## Growth factor receptor bound protein 14 (GRB14), Sus scrofa

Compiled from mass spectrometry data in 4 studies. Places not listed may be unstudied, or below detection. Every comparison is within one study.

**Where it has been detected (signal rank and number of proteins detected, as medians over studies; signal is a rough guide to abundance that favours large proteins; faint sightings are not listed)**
  granulosa cells | no. 980 of 3700 (2 studies, 910 to 1100)
  pancreas | no. 3700 of 6900 (1 study)
  liver | no. 3800 of 5600 (1 study)